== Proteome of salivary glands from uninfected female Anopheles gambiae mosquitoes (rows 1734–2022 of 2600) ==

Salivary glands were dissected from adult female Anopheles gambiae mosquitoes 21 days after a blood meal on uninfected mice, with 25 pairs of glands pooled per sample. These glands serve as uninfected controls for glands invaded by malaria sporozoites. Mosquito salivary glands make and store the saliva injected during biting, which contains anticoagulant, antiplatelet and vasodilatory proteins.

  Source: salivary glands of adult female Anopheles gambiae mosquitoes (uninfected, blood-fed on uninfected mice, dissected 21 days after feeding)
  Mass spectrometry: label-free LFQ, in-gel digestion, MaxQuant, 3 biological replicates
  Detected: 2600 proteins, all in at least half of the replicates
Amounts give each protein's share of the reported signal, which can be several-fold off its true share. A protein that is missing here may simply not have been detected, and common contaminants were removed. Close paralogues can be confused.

rank	gene	protein_name	amount (ppm)	found_in
1734	AGAP004210	unspecified product	13	2/3
1735	AGAP002711	stardust, isoform B	13	3/3
1736	AGAP004145	RNA-binding protein PNO1	13	3/3
1737	AGAP004147	exocyst complex component 5	13	3/3
1738	AGAP003205	unspecified product	13	3/3
1739	AGAP004079	low molecular weight phosphotyrosine protein phosphatase	13	3/3
1740	AGAP007584	unspecified product	13	3/3
1741	AGAP006184	unspecified product	13	3/3
1742	AGAP002308	Pyrroline-5-carboxylate reductase	13	3/3
1743	AGAP004543	unspecified product	13	2/3
1744	AGAP006778	glycerol kinase	13	3/3
1745	AGAP008336	Protein phosphatase methylesterase 1	13	3/3
1746	AGAP004946	NCK-associated protein 1	13	3/3
1747	AGAP002200	unspecified product	13	3/3
1748	AGAP011568	ADP-ribosylation factor-binding protein GGA	13	3/3
1749	AGAP009600	ATP-dependent RNA helicase DOB1	13	3/3
1750	AGAP010404	glutathione S-transferase sigma class 1	13	3/3
1751	AGAP009004	U3 small nucleolar RNA-associated protein 10	13	3/3
1752	AGAP011717	unspecified product	13	3/3
1753	AGAP007054	solute carrier family 13 (sodium-dependent dicarboxylate transporter), member	13	2/3
1754	AGAP009453	methuselah receptor 3	13	3/3
1755	AGAP004430	5-3 exoribonuclease 1	13	3/3
1756	AGAP008254	unspecified product	13	3/3
1757	AGAP008499	mitochondrial transcription factor A	13	3/3
1758	AGAP002301	bud site selection protein 31	13	3/3
1759	AGAP029500	ATP-binding cassette transporter (ABC transporter) family G member 7	13	3/3
1760	AGAP003164	unspecified product	13	3/3
1761	AGAP002557	glucose dehydrogenase (acceptor)	13	3/3
1762	AGAP006901	unspecified product	13	3/3
1763	AGAP006270	fyn-related kinase	13	3/3
1764	AGAP029130	unspecified product	12	3/3
1765	AGAP007873	autophagy related TOR protein (Target of rapamycin)	12	3/3
1766	AGAP011079	unspecified product	12	3/3
1767	AGAP010656	ATP-dependent RNA helicase DDX46/PRP5	12	3/3
1768	AGAP000412	unspecified product	12	3/3
1769	AGAP000948	protein YIPF	12	3/3
1770	AGAP000288	prostaglandin reductase 1	12	3/3
1771	AGAP011287	galectin 5	12	3/3
1772	AGAP008632	alpha-aminoadipic semialdehyde synthase	12	3/3
1773	AGAP007108	multiple PDZ domain protein	12	3/3
1774	AGAP013262	unspecified product	12	3/3
1775	AGAP000171	E3 ubiquitin-protein ligase	12	3/3
1776	AGAP003715	cyclin G-associated kinase	12	3/3
1777	AGAP009645	apoptosis inhibitor	12	3/3
1778	AGAP013181	carboxypeptidase A	12	3/3
1779	AGAP010206	Protein bicaudal D homolog 2	12	3/3
1780	AGAP006097	target of Myb-like protein 2	12	3/3
1781	AGAP002527	unspecified product	12	3/3
1782	AGAP002465	ferritin heavy chain	12	2/3
1783	AGAP007644	mRNA turnover protein 4	12	3/3
1784	AGAP012228	NGG1 interacting factor 3-like protein	12	2/3
1785	AGAP000106	Ubiquinone biosynthesis monooxygenase COQ6, mitochondrial	12	3/3
1786	AGAP005910	autophagy related gene	12	3/3
1787	AGAP007570	unspecified product	12	3/3
1788	AGAP011547	unspecified product	12	3/3
1789	AGAP001236	Sugar transporter ERD6-like 6	12	3/3
1790	AGAP005193	nuclear pore complex protein Nup188	12	3/3
1791	AGAP000385	unspecified product	12	3/3
1792	AGAP007618	unspecified product	12	3/3
1793	AGAP010711	exportin-2	12	3/3
1794	AGAP005544	amyloid beta precursor protein binding protein 1	12	3/3
1795	AGAP002691	arrestin domain containing 2	12	3/3
1796	AGAP029632	putative GPCR class d orphan receptor 1	12	3/3
1797	AGAP005615	28S ribosomal protein S15, mitochondrial	12	3/3
1798	AGAP008184	phospholipid-translocating ATPase	12	3/3
1799	AGAP001721	translocon-associated protein subunit alpha	12	2/3
1800	AGAP001804	N-myristoyl transferase	12	3/3
1801	AGAP001738	39S ribosomal protein L1, mitochondrial	12	3/3
1802	AGAP009737	Elongation factor G, mitochondrial	12	2/3
1803	AGAP002407	28S ribosomal protein S18A, mitochondrial	12	2/3
1804	AGAP028012	DNA-directed RNA polymerase subunit	12	3/3
1805	AGAP007168	alpha-1,3-mannosyltransferase	12	3/3
1806	AGAP009563	Myotubularin related protein 2	12	3/3
1807	AGAP003612	unspecified product	12	3/3
1808	AGAP010696	Uncharacterized oxidoreductase yqjQ	12	2/3
1809	AGAP005743	tRNA pseudouridine13 synthase	12	3/3
1810	AGAP009080	DAO domain-containing protein	12	3/3
1811	AGAP006133	nucleosome-remodeling factor subunit BPTF	12	3/3
1812	AGAP009037	unspecified product	12	3/3
1813	AGAP003067	cytochrome P450	12	2/3
1814	AGAP000238	unspecified product	12	3/3
1815	AGAP006915	unspecified product	12	2/3
1816	AGAP005757	carboxylesterase alpha esterase	12	3/3
1817	AGAP005434	vitellogenic carboxypeptidase-like protein	12	3/3
1818	AGAP004934	galectin 3, peroxin 23	12	3/3
1819	AGAP012397	DNA-directed RNA polymerases I, II, and III subunit RPABC3	12	3/3
1820	AGAP006469	cell growth-regulating nucleolar protein	12	3/3
1821	AGAP001091	N-terminal kinase-like protein	12	3/3
1822	AGAP010005	Uncharacterized protein KIAA2013-like protein	12	3/3
1823	AGAP000508	39S ribosomal protein L22, mitochondrial	12	3/3
1824	AGAP011532	septin	12	3/3
1825	AGAP008404	unspecified product	12	3/3
1826	AGAP009189	unspecified product	12	3/3
1827	AGAP009496	KH domain-containing protein	12	3/3
1828	AGAP012111	sphingolipid delta-4 desaturase	11	3/3
1829	AGAP000563	Arf-GAP with coiled-coil, ANK repeat and PH domain-containing protein	11	3/3
1830	AGAP006599	ATP-dependent RNA helicase A	11	3/3
1831	AGAP000009	syntaxin-binding protein	11	3/3
1832	AGAP003217	28S ribosomal protein S6, mitochondrial	11	2/3
1833	AGAP029589	unspecified product	11	3/3
1834	AGAP004689	unspecified product	11	3/3
1835	AGAP003035	AP-3 complex subunit beta	11	3/3
1836	AGAP001133	regulator of nonsense transcripts 1	11	3/3
1837	AGAP010462	SWI/SNF related, matrix associated, actin dependent regulator of chromatin	11	3/3
1838	AGAP007749	unspecified product	11	3/3
1839	AGAP008634	zinc finger CCCH domain-containing protein 15	11	3/3
1840	AGAP006808	regulator of ribosome biosynthesis	11	3/3
1841	AGAP006420	venom allergen	11	3/3
1842	AGAP003402	unspecified product	11	3/3
1843	AGAP004345	unspecified product	11	3/3
1844	AGAP007892	paired amphipathic helix protein Sin3a	11	3/3
1845	AGAP008875	conserved oligomeric Golgi complex component 4	11	3/3
1846	AGAP011104	unspecified product	11	3/3
1847	AGAP002400	39S ribosomal protein L37, mitochondrial	11	3/3
1848	AGAP003571	threonine dehydratase	11	3/3
1849	AGAP004320	Dedicator of cytokinesis protein 1	11	3/3
1850	AGAP008053	sphingomyelin phosphodiesterase 2	11	3/3
1851	AGAP004297	unspecified product	11	3/3
1852	AGAP005044	unspecified product	11	3/3
1853	AGAP002024	unspecified product	11	3/3
1854	AGAP003230	poly (ADP-ribose) polymerase	11	3/3
1855	AGAP008236	THO complex subunit 2	11	3/3
1856	AGAP010968	CLIP-domain serine protease	11	2/3
1857	AGAP009539	DNA-directed RNA polymerase I subunit RPA2	11	3/3
1858	AGAP002880	COP9 signalosome complex subunit 5	11	3/3
1859	AGAP007298	unspecified product	11	3/3
1860	AGAP005237	facilitated glucose transporter (solute carrier family 2)	11	3/3
1861	AGAP009212	serine protease inhibitor (serpin) 6	11	2/3
1862	AGAP005191	exosome complex exonuclease DIS3/RRP44	11	3/3
1863	AGAP001307	ubiquitin fusion degradation protein 1	11	2/3
1864	AGAP010050	unspecified product	11	3/3
1865	AGAP009236	engulfment and cell motility protein	11	3/3
1866	AGAP000560	spastic paraplegia 7	11	3/3
1867	AGAP009175	galactosylxylosylprotein 3-beta-galactosyltransferase	11	2/3
1868	AGAP009961	serine/threonine-protein kinase 24/25/MST4	11	3/3
1869	AGAP000310	mitogen-activated protein kinase kinase 3	11	3/3
1870	AGAP005987	unspecified product	11	3/3
1871	AGAP000932	unspecified product	11	3/3
1872	AGAP009523	Major facilitator superfamily domain-containing protein 1	11	3/3
1873	AGAP007392	peptidyl-prolyl isomerase H (cyclophilin H)	11	3/3
1874	AGAP011750	alpha-N-acetylglucosaminidase	11	3/3
1875	AGAP000926	inositol hexakisphosphate/diphosphoinositol-pentakisphosphate kinase	11	3/3
1876	AGAP029758	Acyl-coenzyme A oxidase	11	3/3
1877	AGAP005325	unspecified product	11	2/3
1878	AGAP003478	CDP-diacylglycerol--inositol 3-phosphatidyltransferase	11	3/3
1879	AGAP006601	unspecified product	11	3/3
1880	AGAP005282	guanine deaminase	11	3/3
1881	AGAP011156	importin 9	11	3/3
1882	AGAP009509	piwi	11	3/3
1883	AGAP001941	phosphatidic acid phosphatase type 2 domain-containing protein 1B	11	3/3
1884	AGAP002807	unspecified product	11	3/3
1885	AGAP005504	phospholipid scramblase 1	11	2/3
1886	AGAP009515	TOLL pathway signalling NF-kappaB Relish-like transcription factor	11	2/3
1887	AGAP008180	unspecified product	11	3/3
1888	AGAP004088	unspecified product	11	3/3
1889	AGAP002121	DNA-directed RNA polymerase II subunit RPB7	11	2/3
1890	AGAP013136	unspecified product	11	3/3
1891	AGAP003824	conserved oligomeric Golgi complex subunit 2	11	3/3
1892	AGAP011804	translation initiation factor 2D	11	3/3
1893	AGAP004017	unspecified product	11	3/3
1894	AGAP002067	cell cycle progression	11	3/3
1895	AGAP000551	2-oxoglutarate dehydrogenase E1 component DHKTD1	11	3/3
1896	AGAP010035	TORC1 growth control complex subunit Kog1	11	3/3
1897	AGAP009739	vacuolar protein sorting 52	11	3/3
1898	AGAP001681	ubiquitin conjugation factor E4 A	10	3/3
1899	AGAP011383	rRNA-processing protein EBP2	10	2/3
1900	AGAP003319	unspecified product	10	3/3
1901	AGAP008707	Maf-like protein yceF 1	10	3/3
1902	AGAP006632	mitotic spindle assembly checkpoint protein MAD1	10	3/3
1903	AGAP006767	NAD kinase domain-containing protein 1	10	3/3
1904	AGAP001298	unspecified product	10	2/3
1905	AGAP009745	Sugar transporter ERD6-like 4	10	3/3
1906	AGAP005155	3-5 exonuclease domain-containing protein	10	3/3
1907	AGAP003484	oxysterol-binding protein	10	3/3
1908	AGAP002263	choline-phosphate cytidylyltransferase	10	3/3
1909	AGAP012414	polypeptide N-acetylgalactosaminyltransferase	10	3/3
1910	AGAP009973	ATP-dependent metalloprotease	10	3/3
1911	AGAP010191	calumenin isoform b precursor	10	3/3
1912	AGAP003576	transportin-3	10	3/3
1913	AGAP002809	3-oxoacyl-(acyl-carrier-protein) synthase II	10	3/3
1914	AGAP002038	unspecified product	10	3/3
1915	AGAP001368	unspecified product	10	3/3
1916	AGAP004672	unspecified product	10	3/3
1917	AGAP006340	misshapen/NIK-related kinase	10	3/3
1918	AGAP008614	unspecified product	10	3/3
1919	AGAP006243	Phosphatidylinositol-4,5-bisphosphate 4-phosphatase	10	3/3
1920	AGAP000161	Adaptor-related protein complex 3, delta 1 subunit	10	3/3
1921	AGAP003073	mitochondrial dicarboxylate carrier	10	3/3
1922	AGAP000261	DnaJ-like protein subfamily C	10	3/3
1923	AGAP007958	acyl-CoA oxidase	10	3/3
1924	AGAP011771	unspecified product	9.9	3/3
1925	AGAP008482	chromodomain-helicase-DNA-binding protein 7	9.9	3/3
1926	AGAP001491	Leucine-rich repeat-containing protein 57	9.9	2/3
1927	AGAP028564	unspecified product	9.9	3/3
1928	AGAP007937	39S ribosomal protein L4, mitochondrial	9.9	3/3
1929	AGAP002290	negative elongation factor A	9.9	3/3
1930	AGAP012335	structure-specific recognition protein 1	9.9	3/3
1931	AGAP009747	gamma-interferon-inducible lysosomal thiol reductase precursor	9.9	3/3
1932	AGAP012136	28S ribosomal protein S25, mitochondrial	9.9	2/3
1933	AGAP010805	unspecified product	9.8	3/3
1934	AGAP009942	prolactin regulatory element-binding protein	9.8	3/3
1935	AGAP009161	deoxyribose-phosphate aldolase	9.8	3/3
1936	AGAP005809	protein phosphatase inhibitor 2	9.8	2/3
1937	AGAP004494	unspecified product	9.8	3/3
1938	AGAP003582	D-xylulose reductase A	9.8	2/3
1939	AGAP003283	atrial natriuretic peptide receptor A	9.8	3/3
1940	AGAP005771	DnaJ homolog subfamily C member 13	9.8	3/3
1941	AGAP007026	copper chaperone for superoxide dismutase	9.7	3/3
1942	AGAP005081	mesoderm development candidate 2	9.7	2/3
1943	AGAP002706	small nuclear ribonucleoprotein G	9.7	2/3
1944	AGAP029050	leucine-rich repeat flightless-interacting protein 2	9.7	3/3
1945	AGAP002266	protein phosphatase 2C homolog 2/3	9.6	3/3
1946	AGAP003488	nucleotide exchange factor SIL1	9.6	3/3
1947	AGAP009643	unspecified product	9.6	3/3
1948	AGAP002570	glutamyl-tRNA synthetase	9.6	3/3
1949	AGAP002281	unspecified product	9.5	3/3
1950	AGAP008494	signal transducing adaptor molecule	9.5	3/3
1951	AGAP003063	Rwd domain-containing protein	9.5	3/3
1952	AGAP003522	cytochrome P450	9.5	3/3
1953	AGAP003861	Peptide deformylase	9.5	3/3
1954	AGAP009276	Piezo-type mechanosensitive ion channel component	9.5	3/3
1955	AGAP000167	Lipid storage droplets surface-binding protein 2	9.5	3/3
1956	AGAP002347	N-acetylglucosamine-6-phosphate deacetylase	9.5	2/3
1957	AGAP003976	unspecified product	9.5	3/3
1958	AGAP010450	39S ribosomal protein L2, mitochondrial	9.4	2/3
1959	AGAP002054	fermitin family homolog 2	9.4	3/3
1960	AGAP004091	28S ribosomal protein S5, mitochondrial	9.4	3/3
1961	AGAP003174	unspecified product	9.4	3/3
1962	AGAP010186	echinoid	9.4	3/3
1963	AGAP008147	RNA-splicing ligase RtcB homolog	9.4	3/3
1964	AGAP012030	39S ribosomal protein L21, mitochondrial	9.4	3/3
1965	AGAP001116	D-amino-acid oxidase	9.3	3/3
1966	AGAP003992	U3 small nucleolar RNA-associated protein 22	9.3	3/3
1967	AGAP002645	septin 2	9.3	2/3
1968	AGAP003369	RNA-binding protein 16	9.3	3/3
1969	AGAP003842	proline-, glutamic acid- and leucine-rich protein 1	9.3	3/3
1970	AGAP006517	Gryzun	9.3	3/3
1971	AGAP012057	RNA polymerase-associated protein RTF1	9.2	3/3
1972	AGAP005777	chloride channel	9.2	3/3
1973	AGAP029450	unspecified product	9.2	3/3
1974	AGAP002418	cytochrome P450	9.2	3/3
1975	AGAP029777	unspecified product	9.2	3/3
1976	AGAP000532	histone deacetylase 6/10	9.2	3/3
1977	AGAP004469	phosphatidylinositol transfer protein, beta like	9.1	3/3
1978	AGAP003431	RUN and FYVE domain-containing 2	9.1	3/3
1979	AGAP010874	unspecified product	9.1	3/3
1980	AGAP007969	Thiamin pyrophosphokinase-related protein	9.1	2/3
1981	AGAP011248	unspecified product	9.1	3/3
1982	AGAP003365	mitogen-activated protein kinase kinase 4	9.1	3/3
1983	AGAP005042	unspecified product	9.1	3/3
1984	AGAP003388	unspecified product	9.1	3/3
1985	AGAP007375	unspecified product	9.1	3/3
1986	AGAP001134	28S ribosomal protein S30, mitochondrial	9.1	3/3
1987	AGAP002501	serine/threonine-protein phosphatase 4 regulatory subunit 2	9.1	3/3
1988	AGAP010218	Lkb1 interacting protein	9	3/3
1989	AGAP003595	rRNA biogenesis protein RRP5	9	3/3
1990	AGAP001712	actin related protein 2/3 complex, subunit 3	9	3/3
1991	AGAP002670	unspecified product	9	3/3
1992	AGAP003884	mannosyl-oligosaccharide alpha-1,2-mannosidase	9	3/3
1993	AGAP001763	fatty acid transporter protein 1	9	3/3
1994	AGAP005561	unspecified product	9	2/3
1995	AGAP006031	nuclear pore complex protein Nup54	9	3/3
1996	AGAP002141	protein phosphatase PTC7 homolog fig	9	3/3
1997	AGAP002808	rRNA small subunit pseudouridine methyltransferase Nep1	8.9	3/3
1998	AGAP006479	myosin V	8.9	3/3
1999	AGAP009887	unspecified product	8.9	3/3
2000	AGAP012809	BCS1 (mitochondrial chaperone) homolog family member	8.9	3/3
2001	AGAP011962	unspecified product	8.9	3/3
2002	AGAP002438	tyrosine-protein phosphatase non-receptor type 11	8.9	3/3
2003	AGAP001762	autophagy related gene	8.9	3/3
2004	AGAP000070	protein kinase	8.9	3/3
2005	AGAP004467	centromere/kinetochore protein ZW10	8.9	3/3
2006	AGAP008827	unspecified product	8.9	3/3
2007	AGAP008209	cytochrome P450	8.9	3/3
2008	AGAP003158	serine/threonine-protein kinase	8.8	3/3
2009	AGAP010304	unspecified product	8.8	3/3
2010	AGAP007093	collagen type IV alpha-3-binding protein	8.8	3/3
2011	AGAP006645	unspecified product	8.8	3/3
2012	AGAP009891	juvenile hormone esterase binding protein	8.8	2/3
2013	AGAP000112	NAD+ synthase (glutamine-hydrolysing)	8.8	3/3
2014	AGAP001790	p21-activated kinase 1	8.8	3/3
2015	AGAP010321	DNA-directed RNA polymerase II subunit RPB3	8.8	2/3
2016	AGAP004078	DNA topoisomerase I	8.8	3/3
2017	AGAP000886	Palmitoyltransferase	8.7	3/3
2018	AGAP007333	p70 ribosomal S6 kinase	8.7	2/3
2019	AGAP007805	STE20-related kinase adapter protein alpha isoform 1	8.7	3/3
2020	AGAP001529	H/ACA ribonucleoprotein complex subunit	8.7	3/3
2021	AGAP010345	OTU domain-containing protein 7	8.7	2/3
2022	AGAP001103	mitogen-activated protein kinase kinase 1	8.7	3/3